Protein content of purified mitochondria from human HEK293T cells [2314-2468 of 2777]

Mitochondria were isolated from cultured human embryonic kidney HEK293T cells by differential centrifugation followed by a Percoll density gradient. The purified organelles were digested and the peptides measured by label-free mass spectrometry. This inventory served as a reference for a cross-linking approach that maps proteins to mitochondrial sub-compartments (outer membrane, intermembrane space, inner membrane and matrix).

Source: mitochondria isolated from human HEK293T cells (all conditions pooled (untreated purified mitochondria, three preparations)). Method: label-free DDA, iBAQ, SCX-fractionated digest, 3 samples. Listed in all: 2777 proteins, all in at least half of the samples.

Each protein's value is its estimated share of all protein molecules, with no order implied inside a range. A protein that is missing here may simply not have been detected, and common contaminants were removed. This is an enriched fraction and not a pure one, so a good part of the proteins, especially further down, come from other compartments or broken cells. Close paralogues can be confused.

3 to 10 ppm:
* AAAS [Q9NRG9]  usual location: nucleus and nuclear pore complex
* ABCC4 [O15439]  usual location: basolateral cell membrane and apical cell membrane
* ABHD17B [Q5VST6]  usual location: cell membrane and recycling endosome membrane
* ABHD18 [Q0P651]  usual location: secreted
* ACTR10 [Q9NZ32]  usual location: cytoplasm and cytoskeleton
* ADD2 [P35612]  usual location: cytoplasm and cytoskeleton
* ADK [P55263]  usual location: nucleus and cytoplasm
* ALG5 [Q9Y673]  usual location: endoplasmic reticulum
* AP1G1 [O43747]  usual location: Golgi and cytoplasmic vesicle
* AP3D1 [O14617]  usual location: cytoplasm and Golgi
* ARFIP1 [P53367]  usual location: Golgi
* ARHGAP1 [Q07960]  usual location: cytoplasm
* ARL1 [P40616]  usual location: Golgi and membrane
* ARMT1 [Q9H993]
* ARSB [P15848]  usual location: lysosome and cell surface
* ASMTL [O95671]
* ATL2 [Q8NHH9]  usual location: endoplasmic reticulum
* ATL3 [Q6DD88]  usual location: endoplasmic reticulum
* ATP6V0A2 [Q9Y487]  usual location: cell membrane and endosome membrane
* BCL2L11 [O43521]  usual location: endomembrane system and mitochondrion
* CAPN1 [P07384]  usual location: cytoplasm and cell membrane
* CAPN2 [P17655]  usual location: cytoplasm and cell membrane
* CAST [P20810]
* CCDC8 [Q9H0W5]  usual location: cytoplasm and cytoskeleton
* CCZ1/CCZ1B [P86791]  usual location: lysosome
* CDC42BPA [Q5VT25]  usual location: cytoplasm and cell projection
* CLCC1 [Q96S66]  usual location: endoplasmic reticulum
* CLPTM1L [Q96KA5]  usual location: endoplasmic reticulum
* CLUH [I3L2B0]
* CNTNAP2 [Q9UHC6]  usual location: membrane and cell projection
* CSNK1G3 [Q9Y6M4]  usual location: cytoplasm
* CTNNAL1 [Q9UBT7]  usual location: cytoplasm and cytoskeleton
* CUL4B [Q13620]  usual location: cytoplasm and nucleus
* DAG1 [Q14118]  usual location: secreted and extracellular space
* DCAF7 [P61962]  usual location: cytoplasm and nucleus
* DDX19B [Q9UMR2]  usual location: cytoplasm and nucleus
* DDX20 [Q9UHI6]  usual location: cytoplasm and nucleus
* DDX46 [Q7L014]  usual location: nucleus and cajal body
* DIS3 [Q9Y2L1]  usual location: cytoplasm and nucleus
* DMD [P11532]  usual location: cell membrane and sarcolemma
* DNAJC3 [Q13217]  usual location: endoplasmic reticulum
* DSC2 [Q02487]  usual location: cell membrane and cell junction
* DYNC1LI2 [O43237]  usual location: cytoplasm and cytoskeleton
* ECPAS [Q5VYK3]  usual location: endoplasmic reticulum and endosome
* EFNB1 [P98172]  usual location: cell membrane and membrane raft
* EMC7 [Q9NPA0]  usual location: endoplasmic reticulum
* ENPP1 [P22413]  usual location: cell membrane and basolateral cell membrane
* EPB41L5 [Q9HCM4]  usual location: cytoplasm and cell junction
* EPDR1 [Q9UM22]  usual location: lysosome and secreted
* ERBIN [Q96RT1]  usual location: cell junction and hemidesmosome
* FAR1 [Q8WVX9]  usual location: peroxisome
* FARP1 [Q9Y4F1]  usual location: cell membrane and synapse
* FARP2 [O94887]
* FLII [Q13045]  usual location: nucleus and cytoplasm
* FLNC [Q14315]  usual location: cytoplasm and membrane
* FLVCR1 [Q9Y5Y0]  usual location: cell membrane and mitochondrion
* FUBP1 [Q96AE4]  usual location: nucleus
* GALC [P54803]  usual location: lysosome
* GLRX2 [Q9NS18]  usual location: mitochondrion and nucleus
* GPRIN1 [Q7Z2K8]  usual location: cell membrane and cell projection
* GSK3B [P49841]  usual location: cytoplasm and nucleus
* GSS [P48637]
* HNRNPH3 [P31942]  usual location: nucleus
* IGSF8 [Q969P0]  usual location: cell membrane
* LARP4 [Q71RC2]  usual location: cytoplasm and stress granule
* LCLAT1 [Q6UWP7]  usual location: endoplasmic reticulum
* LMNA [P02545]  usual location: nucleus and nucleoplasm
* MAPK1 [P28482]  usual location: cytoplasm and cytoskeleton
* MAPT [P10636]  usual location: cytoplasm and cytosol
* MCM6 [Q14566]  usual location: nucleus and chromosome
* MIA3 [Q5JRA6]  usual location: endoplasmic reticulum
* MID1 [O15344]  usual location: cytoplasm and cytoskeleton
* MYH14 [Q7Z406]
* MZT2A/MZT2B [Q6P582]  usual location: cytoplasm and cytoskeleton
* NAPG [Q99747]  usual location: membrane and Golgi
* NCAPG [Q9BPX3]  usual location: nucleus and cytoplasm
* NECTIN3 [Q9NQS3]  usual location: cell membrane and postsynaptic cell membrane
* NT5C [Q8TCD5]  usual location: cytoplasm
* NUCB2 [P80303]  usual location: Golgi and membrane
* NUFIP2 [Q7Z417]  usual location: nucleus and cytoplasm
* NUMB [P49757]  usual location: cell membrane and endosome membrane
* PAK1 [Q13153]  usual location: cytoplasm and cell junction
* PARVB [Q9HBI1]  usual location: cell junction and focal adhesion
* PCLAF [Q15004]  usual location: nucleus and cytoplasm
* PDP2 [Q9P2J9]  usual location: mitochondrion
* PEX14 [O75381]  usual location: peroxisome
* PGP [A6NDG6]
* PIGS [Q96S52]  usual location: endoplasmic reticulum
* PIP4K2A [P48426]  usual location: cell membrane and nucleus
* PKN1 [Q16512]  usual location: cytoplasm and nucleus
* PLCG1 [P19174]  usual location: cell projection and lamellipodium
* PLEC [Q15149]  usual location: cytoplasm and cytoskeleton
* PLXNB2 [O15031]  usual location: cell membrane
* PPFIBP1 [Q86W92]  usual location: cytoplasm and cell cortex
* PPM1G [O15355]  usual location: cytoplasm and membrane
* PPP1R9B [Q96SB3]  usual location: cytoplasm and cytoskeleton
* PPP2R1B [P30154]
* PPP6R3 [Q5H9R7]  usual location: cytoplasm and nucleus
* PREP [P48147]  usual location: cytoplasm
* PRKAA1 [Q13131]  usual location: cytoplasm and nucleus
* PRRC2C [Q9Y520]  usual location: cytoplasm and stress granule
* PTGFRN [Q9P2B2]  usual location: endoplasmic reticulum and Golgi
* RAI14 [Q9P0K7]  usual location: cytoplasm and cytoskeleton
* RAVER1 [Q8IY67]  usual location: nucleus and cytoplasm
* RBM14 [Q96PK6]  usual location: nucleus and nucleolus
* REPS1 [Q96D71]  usual location: membrane and clathrin-coated pit
* RNASEH1 [O60930]  usual location: cytoplasm
* RNF13 [O43567]  usual location: endoplasmic reticulum and late endosome membrane
* SARM1 [Q6SZW1]  usual location: cytoplasm and cell projection
* SEC31A [O94979]  usual location: cytoplasm and cytoplasmic vesicle
* SEC62 [Q99442]  usual location: endoplasmic reticulum
* SELENOO [Q9BVL4]  usual location: mitochondrion
* SEPTIN10 [Q9P0V9]  usual location: cytoplasm and cytoskeleton
* SEPTIN5 [Q99719]  usual location: cytoplasm and cytoskeleton
* SERINC1 [Q9NRX5]  usual location: endoplasmic reticulum
* SF3B2 [Q13435]  usual location: nucleus
* SGSH [P51688]  usual location: lysosome
* SHMT1 [P34896]  usual location: cytoplasm
* SHPK [Q9UHJ6]  usual location: cytoplasm
* SLC12A9 [Q9BXP2]  usual location: cell membrane and lysosome
* SLC25A16 [P16260]  usual location: mitochondrion
* SLC25A23 [Q9BV35]  usual location: mitochondrion
* SLC25A42 [Q86VD7]  usual location: mitochondrion
* SNX1 [Q13596]  usual location: endosome membrane and Golgi
* SOAT1 [P35610]  usual location: endoplasmic reticulum
* SPATA20 [Q8TB22]  usual location: secreted
* SPTBN2 [O15020]  usual location: cytoplasm and cytoskeleton
* SRGAP2/SRGAP2C/SRGAP2B [O75044]  usual location: cell membrane and cell projection
* SRSF6/SRSF4 [Q13247]  usual location: nucleus
* STK10 [O94804]  usual location: cell membrane
* STRN [O43815]  usual location: cytoplasm and membrane
* STX17 [P56962]  usual location: endoplasmic reticulum and smooth endoplasmic reticulum membrane
* TAB1 [Q15750]  usual location: cytoplasm and cytosol
* TBC1D15 [Q8TC07]  usual location: cytoplasm
* TJP2 [Q9UDY2]  usual location: cell junction and adherens junction
* TK1 [P04183]  usual location: cytoplasm
* TLE3 [Q04726]  usual location: nucleus
* TMEM165 [Q9HC07]  usual location: Golgi
* TMX4 [Q9H1E5]  usual location: nucleus and endoplasmic reticulum
* TNIK [Q9UKE5]  usual location: nucleus and cytoplasm
* TNKS1BP1 [Q9C0C2]  usual location: nucleus and cytoplasm
* TTC4 [O95801]  usual location: nucleus and nucleoplasm
* UBA6 [A0AVT1]
* UFL1 [O94874]  usual location: endoplasmic reticulum and cytoplasm
* UROD [P06132]  usual location: cytoplasm and cytosol
* USP10 [Q14694]  usual location: cytoplasm and nucleus
* USP9X [Q93008]  usual location: cytoplasm and cytosol
* WASF1 [Q92558]  usual location: cytoplasm and cytoskeleton
* WASF2 [Q9Y6W5]  usual location: cytoplasm and cytoskeleton
* WDR44 [Q5JSH3]  usual location: cytoplasm and cytosol
* WDR48 [Q8TAF3]  usual location: nucleus and cytoplasm
* XPOT [O43592]  usual location: nucleus and cytoplasm
* YTHDF3 [Q7Z739]  usual location: cytoplasm and cytosol
* ZC3H15 [Q8WU90]  usual location: cytoplasm and nucleus
* ZRANB2 [O95218]  usual location: nucleus